HSDL2 (Hydroxysteroid dehydrogenase like 2) in Canis lupus

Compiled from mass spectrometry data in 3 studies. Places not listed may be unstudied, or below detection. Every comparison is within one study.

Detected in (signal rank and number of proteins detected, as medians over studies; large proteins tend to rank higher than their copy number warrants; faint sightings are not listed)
endothelial colony-forming cells | rank 930 of 7200 (1 study)
mammary tumor | rank 1100 of 2000 (1 study)

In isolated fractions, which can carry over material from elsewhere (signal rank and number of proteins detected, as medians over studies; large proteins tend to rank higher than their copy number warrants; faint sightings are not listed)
distal colon, mucus | rank 410 of 3600 (1 study)
proximal colon, mucus | rank 630 of 3200 (1 study)
cecum, mucus | rank 600 of 2700 (1 study)
jejunum, mucus | rank 720 of 3500 (1 study)
ileum, mucus | rank 700 of 3100 (1 study)
duodenum, mucus | rank 850 of 3300 (1 study)